# frlR, Probable fructoselysine utilization operon transcriptional repressor, Escherichia coli

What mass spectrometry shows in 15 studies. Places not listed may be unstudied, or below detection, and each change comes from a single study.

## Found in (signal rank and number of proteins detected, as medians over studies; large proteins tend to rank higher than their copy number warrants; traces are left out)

• cultured cells	rank 1400 of 2500 (10 studies, middle half 1300 to 1600)
• cultured cells (Escherichia coli with Escherichia virus T7)	rank 1500 of 2700 (1 study)
• biofilm	rank 1500 of 2200 (2 studies, 1200 to 1800)

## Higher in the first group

• early stationary phase vs exponential phase [Escherichia coli K-12 DH5α cells grown in M9LB medium]: 1.3x (n=3)

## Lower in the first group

• valine added vs no addition, editing-deficient IleRS [Escherichia coli K-12 cells]: 2.1x (n=4)
• norvaline added vs no addition, editing-deficient IleRS [Escherichia coli K-12 cells]: 2.6x (n=4)